## SERPINB9, Uncharacterized protein in Sus scrofa

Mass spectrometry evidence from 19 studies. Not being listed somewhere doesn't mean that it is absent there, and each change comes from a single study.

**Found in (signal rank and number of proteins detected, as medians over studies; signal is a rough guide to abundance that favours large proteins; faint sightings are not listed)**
- lung — no. 280 of 4600 (1 study)
- lung upper lobe — no. 310 of 2900 (1 study)
- lung lower lobe — no. 320 of 3200 (1 study)
- proximal colon — no. 460 of 3500 (1 study)
- ileum — no. 470 of 3300 (1 study)
- peripheral blood mononuclear cells — no. 440 of 2800 (1 study)
- stomach fundus — no. 490 of 2400 (1 study)
- jejunum — no. 590 of 3500 (1 study)
- lung — no. 700 of 4200 (2 studies, 340 to 1100)
- endometrium — no. 910 of 5100 (1 study)
- liver — no. 1000 of 5600 (1 study)
- kidney — no. 1100 of 3300 (1 study)
- distal colon — no. 1100 of 3200 (1 study)
- right atrium — no. 1400 of 5200 (1 study)
- breast — no. 940 of 2200 (1 study)
- stomach pylorus — no. 1200 of 3000 (1 study)
- heart left ventricle — no. 1200 of 3500 (1 study)
- heart — no. 1000 of 2400 (1 study)
- right ventricle — no. 1500 of 5000 (1 study)
- small intestine submucosa — no. 810 of 1300 (1 study)
- left atrium — no. 1800 of 5200 (1 study)
- pancreatic ductal organoids — no. 2300 of 8300 (1 study)
- left ventricle — no. 1800 of 5000 (1 study)
- duodenum — no. 1600 of 3500 (1 study)
- caudate nucleus — no. 2000 of 5100 (1 study)
- pituitary gland — no. 2300 of 6400 (1 study)
- anterior pituitary cells — no. 2400 of 6400 (1 study)
- airway leukocytes — no. 1500 of 2400 (1 study)
- pancreas — no. 2800 of 6900 (1 study)
- cerebral cortex — no. 2400 of 4600 (1 study)
- cecum — no. 2400 of 3500 (1 study)